**SKI2 subunit of superkiller complex (SKIC2) in Bos taurus [A0ABI0P467]**

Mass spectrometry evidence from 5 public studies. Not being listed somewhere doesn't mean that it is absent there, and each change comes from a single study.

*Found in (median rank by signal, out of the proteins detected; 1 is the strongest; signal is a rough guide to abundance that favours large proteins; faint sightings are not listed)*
- arcuate nucleus; rank 970 of 4300 (1 study)
- kidney; rank 1800 of 5200 (1 study)
- granulosa cells; rank 2200 of 4100 (1 study)
- rumen epithelium; rank 2100 of 3000 (1 study)
- myoblasts; rank 3300 of 4800 (1 study)